**DHX32 (DEAH-box helicase 32 (putative)), Chlorocebus sabaeus**

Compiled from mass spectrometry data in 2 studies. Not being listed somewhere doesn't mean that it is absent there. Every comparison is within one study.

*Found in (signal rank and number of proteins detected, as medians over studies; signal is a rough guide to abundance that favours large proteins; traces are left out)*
• Vero E6 cells: #3800 of 6100 (1 study)
• Vero E6 cells (Chlorocebus sabaeus with Severe acute respiratory syndrome coronavirus 2): #3900 of 6100 (1 study)
• COS-7 cells: #5500 of 7900 (1 study)